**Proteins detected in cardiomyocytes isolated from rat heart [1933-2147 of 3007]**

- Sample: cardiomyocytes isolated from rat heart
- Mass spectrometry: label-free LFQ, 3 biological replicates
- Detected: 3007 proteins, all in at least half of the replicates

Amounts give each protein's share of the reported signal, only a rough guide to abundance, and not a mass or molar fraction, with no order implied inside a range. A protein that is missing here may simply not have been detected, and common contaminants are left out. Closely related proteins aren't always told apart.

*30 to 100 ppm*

| symbol | accession |
| --- | --- |
| Arpc5l | A1L108 |
| Bag1 | B0K019 |
| Camk2g | P11730 |
| Cdk4 | P35426 |
| Chchd2 | M0R785 |
| Cnpy4 | B1WC84 |
| Cops6 | D3ZI16 |
| Ctbp1 | Q9Z2F5 |
| Dhodh | Q63707 |
| Dnaja4 | Q4QR73 |
| Eif4g3 | A0A0G2JY73 |
| Emc7 | D3ZQL1 |
| Farp1 | F1LYQ8 |
| Fblim1 | Q5U1Y3 |
| Fxr2 | B1H2A6 |
| Gclc | P19468 |
| Gclm | P48508 |
| Hddc2 | D3ZKT8 |
| Hnrnpl | F1LQ48 |
| Ints3 | D3ZUT9 |
| Itih4 | D3ZFC6 |
| Kif13b | Q70AM4 |
| Lclat1 | D3ZFF4 |
| Lima1 | F1LR10 |
| Magmas-ps1 | Q6EIX2 |
| Map6 | Q63560 |
| Mcts1 | Q4G009 |
| Msmo1 | O35532 |
| Ncapg | D3ZD72 |
| Ndufa11 | Q80W89 |
| Ndufaf4 | Q9NQR8 |
| Necap1 | P69682 |
| Nufip2 | D3ZC82 |
| Paip1 | D3ZZF8 |
| Polr1c | Q5RJK9 |
| Ppil3 | Q812D3 |
| Ppp4r2 | B2RZ73 |
| Rab32 | D4AEG2 |
| Rap2c | D3ZK56 |
| Rwdd1 | Q99ND9 |
| Sf3a3 | Q4KLI7 |
| Sh3pxd2b | D3ZAF9 |
| Sirt5 | Q68FX9 |
| Srp14 | B2RYW7 |
| Thada | D3ZVT2 |
| Tmem33 | Q9Z142 |
| Tmtc3 | D3ZUJ8 |
| Tomm22 | Q75Q41 |
| Tomm40 | Q75Q40 |
| Trio | F1M0Z1 |
| Ythdf3 | D3ZIY3 |

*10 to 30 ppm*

| gene | accession |
| --- | --- |
| A0A0G2JVQ1 | A0A0G2JVQ1 |
| Acap2 | Q5FVC7 |
| Acsl4 | O35547 |
| Acsl5 | O88813 |
| Agpat3 | G3V648 |
| Akt1s1 | D3ZH75 |
| Alg2 | G3V6U3 |
| Amdhd2 | Q5BJY6 |
| Ankrd13a | Q5U313 |
| Apoo | M0R7G4 |
| Armc10 | B1WBW4 |
| Aspscr1 | A0A0G2JWF4 |
| Atxn2 | F1M049 |
| Bag5 | Q5QJC9 |
| Brcc3 | B2RYM5 |
| Btf3l4 | D4A3I4 |
| Camk1 | Q63450 |
| Cd2ap | F1LRS8 |
| Cdc5l | O08837 |
| Cdipt | P70500 |
| Cdk1 | P39951 |
| Cdk5 | Q03114 |
| Chid1 | A0JPQ9 |
| Chp1 | P61023 |
| Clic2 | Q5M883 |
| Coq6 | Q68FU7 |
| Cox6a1 | P10818 |
| Cox7a2l | D3ZYX8 |
| Csnk2b | P67874 |
| Cxadr | Q9R066 |
| Czib | Q498R7 |
| Dbn1 | Q07266 |
| Dcun1d1 | D3ZRV0 |
| Ddhd2 | D3ZJ91 |
| Dek | Q6AXS3 |
| Dhcr7 | Q9Z2Z8 |
| Dhrs7 | D4A0T8 |
| Diaph1 | F1M775 |
| Dnajc2 | Q7TQ20 |
| Dock7 | F1LRS2 |
| Dusp3 | A0A0G2K3I9 |
| Dut | P70583 |
| Eftud2 | F1LM66 |
| Ehbp1 | F1LVX2 |
| Eif4a3 | Q3B8Q2 |
| Epdr1 | Q5XII0 |
| Erh | B2RYQ5 |
| Ermp1 | Q6UPR8 |
| Ethe1 | B0BNJ4 |
| Exoc2 | O54921 |
| Faf1 | Q924K2 |
| Flot1 | Q9Z1E1 |
| Flrt2 | D3ZTV3 |
| Fubp3 | G3V829 |
| Gapvd1 | D4A022 |
| Gbp2 | Q63663 |
| Ggcx | O88496 |
| Glb1 | D3ZUM4 |
| Glipr2 | F1M5V2 |
| Gna11 | Q9JID2 |
| Gnl1 | Q6MG06 |
| Golph3 | Q9ERE4 |
| Hagh | O35952 |
| Herc4 | Q5PQN1 |
| Hhatl | D4A9P9 |
| Htt | P51111 |
| Hypk | F1M8A5 |
| Ilf2 | B2RZC6 |
| Ilf3 | Q9JIL3 |
| Itga3 | D3ZCG9 |
| Itm2b | Q5XIE8 |
| Jpt2 | Q5BK20 |
| Kif1a | F1M4A4 |
| Lamtor5 | D3ZF11 |
| Lancl1 | Q9QX69 |
| Lbh | F1M635 |
| LOC501282 | M0R3V4 |
| Lxn | Q64361 |
| Map3k20 | D4AE17 |
| Mavs | Q66HG9 |
| Mccc1 | Q5I0C3 |
| Mia3 | A0A0G2JVM2 |
| Mical2 | D4A1F2 |
| Mmut | D3ZKG1 |
| Mprip | Q9ERE6 |
| Mri1 | Q5HZE4 |
| Mrpl15 | A0A0G2K9B4 |
| Mrpl23 | Q63750 |
| Mrpl37 | Q6AXT0 |
| Mrpl38 | Q5PQN9 |
| Mrpl41 | Q5BJX1 |
| Mrpl46 | Q5RK00 |
| Mrps26 | Q9EPJ3 |
| Mrps31 | B0BN56 |
| Mrps36 | M0R776 |
| Mrps5 | D3ZYT2 |
| Myom1 | A0A0G2K5P5 |
| Naa11 | Q4V8K3 |
| Nae1 | F1M7W7 |
| Naglu | D3ZZL3 |
| Nhlrc2 | D3ZLM5 |
| Npepl1 | D4A3E2 |
| Nrap | D3Z802 |
| Nt5dc2 | Q6Q0N3 |
| Nudcd2 | Q5M823 |
| Nup54 | P70582 |
| Ociad1 | Q5XIG4 |
| Oplah | P97608 |
| P3h3 | B5DFB0 |
| Parp4 | A0A096MJR6 |
| Pelo | Q5XIP1 |
| Pgam5 | Q562B5 |
| Pgghg | D3ZY02 |
| Plcg1 | P10686 |
| Popdc1 | Q3BCU4 |
| Ppp2r5a | D3ZDI7 |
| Ppp6r1 | D3ZG37 |
| Ppt1 | P45479 |
| Prpsap1 | Q63468 |
| Prxl2a | Q6AXX6 |
| Pura | P86252 |
| Rab8a | P35280 |
| Rbm39 | Q5BJP4 |
| Renbp | P51607 |
| Rilpl1 | D3ZUQ0 |
| Rraga/RragB | Q63486 |
| RT1-A2 | P16391 |
| Rtn2 | Q6WN19 |
| Scrib | D3ZWS0 |
| Sdf2 | D4A4H5 |
| Setd3 | G3V6U9 |
| Skic3 | D3ZL50 |
| Slc25a24 | B1WC67 |
| Smyd2 | Q7M6Z3 |
| Snrnp70 | B2RZ74 |
| Snx4 | E9PU13 |
| Sord | P27867 |
| Speg | Q63638 |
| Sqstm1 | O08623 |
| Ssrp1 | Q04931 |
| Stx4 | Q08850 |
| Synpo2l | D3ZZ68 |
| Tapbp | Q99JC6 |
| Tbc1d17 | B1H264 |
| Tbce | Q5FVQ9 |
| Tcea1 | Q4KLL0 |
| Tjp2 | Q3ZB99 |
| Tmod3 | Q6AXW2 |
| Trim54 | Q5XIH6 |
| Trmt112 | B2RYS9 |
| Txlnb | A0A0G2K2T1 |
| Ube3a | A0A0G2JTH7 |
| Ubqln4 | D4A3P1 |
| Uchl5 | Q5HZY3 |
| Ufc1 | Q6BBI8 |
| Ufd1 | Q9ES53 |
| Usp13 | D3ZDI9 |
| Usp24 | F1LSM0 |
| Vamp8 | Q9WUF4 |
| Washc4 | D4A7I6 |
| Wfs1 | E9PT53 |
| Wnk1 | Q9JIH7 |
| Ythdf2 | E9PU11 |
| Zc3h15 | Q6U6G5 |